## Proteome of wild-type Escherichia coli K-12 MG1655 in mid-exponential growth in LB [1-523 of 1570]

Wild-type Escherichia coli K-12 MG1655 cells were grown in rich Lysogeny Broth at 37 °C and harvested in mid-exponential phase, 3.5 hours after dilution from an overnight culture. Whole cells were lysed and digested, and their proteins were measured by label-free mass spectrometry. This strain served as the reference for knockouts of tricarboxylic acid cycle and respiratory chain genes that were being tested for tolerance to aminoglycoside antibiotics, which kill bacteria by binding the ribosome. Contrary to the usual account, the knockouts' tolerance was not explained by a lower membrane potential or reduced drug uptake, but went with lower levels of ribosomal proteins.

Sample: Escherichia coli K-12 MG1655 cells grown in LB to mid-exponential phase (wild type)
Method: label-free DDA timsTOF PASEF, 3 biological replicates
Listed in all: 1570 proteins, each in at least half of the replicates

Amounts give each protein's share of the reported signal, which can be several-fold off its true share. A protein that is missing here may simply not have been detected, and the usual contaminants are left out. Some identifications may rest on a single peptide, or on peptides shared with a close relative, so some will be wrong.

tufA: 36000 ppm; tnaA: 24000 ppm; groEL: 18000 ppm; rpsA: 16000 ppm; fusA: 15000 ppm; fliC: 15000 ppm; tig: 15000 ppm; rplA: 13000 ppm; dnaK: 11000 ppm; rplI: 10000 ppm.
rplJ: 10000 ppm; tsf: 10000 ppm; mglB: 9300 ppm; pgk: 9100 ppm; mdh: 9100 ppm; lpdA: 9100 ppm; glpK: 9000 ppm; gapA: 8900 ppm; rpsE: 8900 ppm; hupA: 8600 ppm.
rplF: 8100 ppm; eno: 8000 ppm; rpsB: 7700 ppm; rplL: 7200 ppm; cysK: 7100 ppm; ahpC: 6800 ppm; flu: 6700 ppm; cspC: 6600 ppm; atpD: 6000 ppm; atpA: 6000 ppm.
adk: 5800 ppm; rpsH: 5600 ppm; rpsJ: 5500 ppm; tpx: 5200 ppm; gnd: 4900 ppm; groES: 4900 ppm; rpoB: 4900 ppm; acnB: 4800 ppm; rplU: 4600 ppm; rplC: 4600 ppm.
rpsF: 4500 ppm; rplE: 4500 ppm; cspE: 4500 ppm; rplK: 4500 ppm; icd: 4400 ppm; hns: 4200 ppm; rplM: 4100 ppm; rbsB: 4100 ppm; pyrB: 3900 ppm; talB: 3900 ppm.
rpoC: 3900 ppm; crr: 3900 ppm; upp: 3900 ppm; trxA: 3800 ppm; frr: 3800 ppm; carB: 3600 ppm; rpsR: 3600 ppm; rplY: 3600 ppm; rpsP: 3500 ppm; sucD: 3500 ppm.
pyrI: 3500 ppm; aceE: 3300 ppm; fumA: 3300 ppm; rplV: 3300 ppm; rplD: 3200 ppm; ridA: 3200 ppm; glpD: 3200 ppm; pckA: 3200 ppm; rpsG: 3200 ppm; glpQ: 3100 ppm.
rpoA: 3000 ppm; fabA: 2900 ppm; fkpA: 2900 ppm; prs: 2800 ppm; sucC: 2800 ppm; gpmA: 2800 ppm; deoD: 2700 ppm; iscS: 2700 ppm; pnp: 2600 ppm; aceA: 2600 ppm.
rplX: 2600 ppm; carA: 2600 ppm; rplO: 2600 ppm; grcA: 2500 ppm; rpmE: 2500 ppm; rplQ: 2400 ppm; ftsZ: 2400 ppm; hslU: 2400 ppm; htpG: 2300 ppm; sodB: 2300 ppm.
nusA: 2300 ppm; aldA: 2300 ppm; sdhB: 2200 ppm; dksA: 2200 ppm; arcA: 2200 ppm; pykF: 2200 ppm; nfuA: 2200 ppm; ppa: 2200 ppm; yajQ: 2200 ppm; rpsM: 2200 ppm.
gatY: 2100 ppm; ompA: 2100 ppm; grxD: 2100 ppm; rplN: 2100 ppm; hldD: 2100 ppm; pflB: 2100 ppm; rpsD: 2100 ppm; efp: 2100 ppm; clpB: 2100 ppm; guaB: 2000 ppm.
infB: 2000 ppm; glnH: 2000 ppm; oppA: 2000 ppm; trxB: 2000 ppm; dapA: 2000 ppm; deoB: 2000 ppm; ackA: 1900 ppm; ndk: 1900 ppm; sdhA: 1900 ppm; fbaA: 1900 ppm.
fklB: 1800 ppm; slyD: 1800 ppm; crp: 1800 ppm; greA: 1800 ppm; rpsI: 1800 ppm; acpP: 1800 ppm; accA: 1800 ppm; skp: 1800 ppm; aceF: 1700 ppm; alaS: 1700 ppm.
eda: 1700 ppm; malE: 1700 ppm; gatZ: 1700 ppm; pyrG: 1700 ppm; fabI: 1700 ppm; rpiA: 1700 ppm; ppsA: 1700 ppm; cspA: 1700 ppm; ydgH: 1700 ppm; proS: 1600 ppm.
nanA: 1600 ppm; infC: 1600 ppm; ptsI: 1600 ppm; rplS: 1600 ppm; degP: 1600 ppm; iscU: 1600 ppm; glyA: 1600 ppm; aroK: 1500 ppm; rpmB: 1500 ppm; cheY: 1500 ppm.
purA: 1500 ppm; sucA: 1500 ppm; rpmC: 1500 ppm; lon: 1400 ppm; fabB: 1400 ppm; pgi: 1400 ppm; ygfZ: 1400 ppm; sspA: 1400 ppm; garR: 1400 ppm; atpG: 1400 ppm.
rho: 1400 ppm; secB: 1400 ppm; rplT: 1400 ppm; treC: 1400 ppm; eco: 1400 ppm; adhE: 1400 ppm; atpH: 1300 ppm; aspC: 1300 ppm; clpX: 1300 ppm; infA: 1300 ppm.
aspA: 1300 ppm; tktA: 1300 ppm; bcp: 1300 ppm; fabF: 1300 ppm; cheW: 1300 ppm; pta: 1300 ppm; pepQ: 1300 ppm; sucB: 1300 ppm; rpsT: 1300 ppm; rplP: 1300 ppm.
ihfA: 1200 ppm; rpoZ: 1200 ppm; ychF: 1200 ppm; bipA: 1200 ppm; glyS: 1200 ppm; fur: 1200 ppm; accC: 1200 ppm; galF: 1200 ppm; gltA: 1200 ppm; pepB: 1200 ppm.
rpsK: 1200 ppm; glnA: 1200 ppm; gcvT: 1200 ppm; ileS: 1200 ppm; fabZ: 1200 ppm; serS: 1200 ppm; rpsU: 1200 ppm; mreB: 1200 ppm; stpA: 1200 ppm; guaA: 1100 ppm.
yfcZ: 1100 ppm; ettA: 1100 ppm; pheT: 1100 ppm; gltX: 1100 ppm; pyrC: 1100 ppm; erpA: 1100 ppm; udp: 1000 ppm; selD: 1000 ppm; lldD: 1000 ppm; surA: 1000 ppm.
rpsC: 1000 ppm; deoC: 1000 ppm; osmY: 1000 ppm; def: 1000 ppm; hemL: 1000 ppm; accB: 1000 ppm; flgE: 1000 ppm; cysP: 1000 ppm; ycaR: 1000 ppm; minD: 990 ppm.
fabD: 990 ppm; dsbA: 980 ppm; maeB: 980 ppm; argS: 980 ppm; galU: 970 ppm; nfsB: 970 ppm; lipA: 970 ppm; tpiA: 960 ppm; asnS: 960 ppm; yaeH: 950 ppm.
nusG: 950 ppm; grpE: 940 ppm; yggX: 940 ppm; ydjA: 940 ppm; leuS: 930 ppm; nuoC: 930 ppm; proQ: 930 ppm; metK: 930 ppm; lysS: 920 ppm; luxS: 920 ppm.
dps: 920 ppm; nuoF: 920 ppm; accD: 890 ppm; glpA: 890 ppm; apt: 880 ppm; raiA: 880 ppm; dapD: 880 ppm; rimM: 870 ppm; nuoG: 870 ppm; gcvP: 860 ppm.
glcB: 850 ppm; hisJ: 840 ppm; ffh: 830 ppm; nadE: 820 ppm; dnaJ: 820 ppm; rbfA: 810 ppm; valS: 810 ppm; folE: 800 ppm; rpmG: 800 ppm; metG: 800 ppm.
can: 800 ppm; nrdA: 790 ppm; manX: 790 ppm; pykA: 780 ppm; yncE: 780 ppm; lepA: 770 ppm; thrS: 770 ppm; aspS: 770 ppm; pepD: 770 ppm; aceB: 770 ppm.
gnsB: 770 ppm; malM: 760 ppm; glnB: 750 ppm; mdoG: 750 ppm; kbl: 750 ppm; yebC: 740 ppm; dsdA: 740 ppm; uxuA: 730 ppm; ppiB: 720 ppm; katG: 700 ppm.
ydeN: 700 ppm; rnb: 690 ppm; gpmI: 690 ppm; rpmA: 690 ppm; gyrA: 690 ppm; rpmF: 690 ppm; glnS: 690 ppm; gmhA: 690 ppm; serC: 680 ppm; manA: 680 ppm.
ompR: 680 ppm; fabG: 670 ppm; pyrF: 670 ppm; rpmD: 670 ppm; ribE: 660 ppm; proA: 650 ppm; rfbA: 650 ppm; fldA: 650 ppm; dppA: 640 ppm; pepN: 640 ppm.
fdx: 640 ppm; ybaB: 640 ppm; ahpF: 640 ppm; miaB: 630 ppm; gltI: 630 ppm; maoP: 630 ppm; ribB: 620 ppm; malP: 620 ppm; cmk: 620 ppm; gatB: 610 ppm.
rfbB: 610 ppm; cdd: 610 ppm; hemG: 610 ppm; galE: 600 ppm; glmS: 600 ppm; recA: 600 ppm; cheA: 600 ppm; glmM: 600 ppm; cnoX: 600 ppm; polA: 590 ppm.
kdsA: 590 ppm; fabH: 590 ppm; hisS: 590 ppm; frdB: 580 ppm; nanE: 580 ppm; ptsH: 580 ppm; fmt: 580 ppm; grxC: 580 ppm; guaC: 580 ppm; pyrH: 580 ppm.
uspA: 580 ppm; srlB: 580 ppm; cysS: 580 ppm; ftnA: 570 ppm; osmC: 570 ppm; prlC: 570 ppm; hldE: 560 ppm; agp: 560 ppm; ybeZ: 550 ppm; rne: 550 ppm.
suhB: 550 ppm; yhbY: 550 ppm; tcyJ: 550 ppm; hemB: 550 ppm; gyrB: 550 ppm; mrp: 540 ppm; ucpA: 540 ppm; galM: 540 ppm; deaD: 540 ppm; ansB: 540 ppm.
aroG: 530 ppm; dut: 530 ppm; prfB: 530 ppm; artI: 530 ppm; ssb: 530 ppm; bamA: 530 ppm; lysU: 530 ppm; elbB: 520 ppm; pth: 520 ppm; fliA: 520 ppm.
modA: 520 ppm; msrB: 520 ppm; ppiC: 520 ppm; ushA: 520 ppm; ydfG: 510 ppm; yfiF: 510 ppm; glmU: 510 ppm; fliG: 510 ppm; yfbU: 510 ppm; speB: 510 ppm.
pheS: 500 ppm; yeaD: 500 ppm; rpsN: 490 ppm; fbp: 490 ppm; pspA: 490 ppm; yeeN: 490 ppm; yceD: 490 ppm; cpdB: 490 ppm; yoaB: 490 ppm; rsmC: 480 ppm.
hemC: 480 ppm; purB: 470 ppm; moaB: 470 ppm; srlD: 470 ppm; seqA: 470 ppm; yeiP: 460 ppm; cysI: 460 ppm; maeA: 460 ppm; phoP: 460 ppm; ispG: 460 ppm.
grxB: 460 ppm; potD: 450 ppm; lolA: 450 ppm; hupB: 450 ppm; hinT: 450 ppm; nagB: 440 ppm; kdgR: 440 ppm; yciO: 440 ppm; ubiK: 440 ppm; dacA: 440 ppm.
ynjH: 430 ppm; tmaR: 430 ppm; zwf: 430 ppm; secA: 430 ppm; folX: 430 ppm; map: 430 ppm; purH: 430 ppm; yciN: 420 ppm; ftsY: 420 ppm; asd: 420 ppm.
hscA: 420 ppm; gatA: 420 ppm; pyrD: 420 ppm; fruB: 420 ppm; sthA: 420 ppm; ihfB: 420 ppm; narG: 410 ppm; trpS: 410 ppm; rpsS: 410 ppm; murA: 410 ppm.
pgl: 410 ppm; nrdB: 410 ppm; flgM: 400 ppm; yggL: 400 ppm; kdgK: 400 ppm; pspE: 400 ppm; ybgI: 400 ppm; dsbC: 400 ppm; glpC: 400 ppm; gor: 390 ppm.
cspD: 390 ppm; nfsA: 390 ppm; tdh: 390 ppm; iscA: 390 ppm; ppc: 380 ppm; hdeB: 380 ppm; minC: 380 ppm; yccU: 380 ppm; mukB: 380 ppm; nusB: 370 ppm.
yhgF: 370 ppm; hpt: 370 ppm; sdaB: 370 ppm; glf: 370 ppm; bglX: 360 ppm; bglA: 360 ppm; trmJ: 360 ppm; ybiB: 360 ppm; kdsB: 360 ppm; ydgA: 360 ppm.
fliM: 360 ppm; topA: 360 ppm; lexA: 360 ppm; ubiE: 360 ppm; zapB: 360 ppm; purC: 350 ppm; pdxJ: 350 ppm; ddlA: 350 ppm; folD: 340 ppm; cpxR: 340 ppm.
hchA: 340 ppm; tolB: 340 ppm; yhhX: 340 ppm; ttcA: 340 ppm; rsfS: 340 ppm; xthA: 340 ppm; fis: 340 ppm; asnA: 330 ppm; narL: 330 ppm; pepP: 330 ppm.
yihI: 330 ppm; nuoE: 330 ppm; gpt: 330 ppm; hpf: 330 ppm; btuE: 320 ppm; ibaG: 320 ppm; flgK: 320 ppm; rraA: 320 ppm; ndh: 320 ppm; ydfZ: 320 ppm.
cheZ: 320 ppm; hsdM: 320 ppm; ybiS: 320 ppm; pstS: 320 ppm; bamC: 320 ppm; galK: 320 ppm; argT: 310 ppm; proX: 310 ppm; yicC: 310 ppm; engB: 310 ppm.
ppnP: 310 ppm; glyQ: 310 ppm; lrp: 310 ppm; gsiB: 310 ppm; aphA: 310 ppm; nagA: 310 ppm; nuoB: 310 ppm; flgL: 310 ppm; hflK: 310 ppm; ygiN: 310 ppm.
xseB: 310 ppm; gnsA: 310 ppm; yfgD: 300 ppm; rfbC: 300 ppm; mtnN: 300 ppm; yfcE: 300 ppm; fliN: 300 ppm; mog: 300 ppm; tar: 300 ppm; ybiT: 300 ppm.
frdA: 290 ppm; lptA: 290 ppm; mppA: 290 ppm; folP: 290 ppm; gloC: 290 ppm; kdsC: 290 ppm; dadX: 290 ppm; hmp: 290 ppm; dadA: 290 ppm; rlmI: 290 ppm.
murD: 290 ppm; trmB: 280 ppm; cpoB: 280 ppm.

The translation machinery dominates the top of the list: elongation factors Tu, G and Ts, trigger factor and many ribosomal proteins, as expected for rapidly growing cells. Tryptophanase ranks second, which fits growth in LB, where amino acids such as tryptophan are the main carbon source. Flagellin and the surface adhesin antigen 43 are also among the most abundant proteins, consistent with a motile K-12 strain.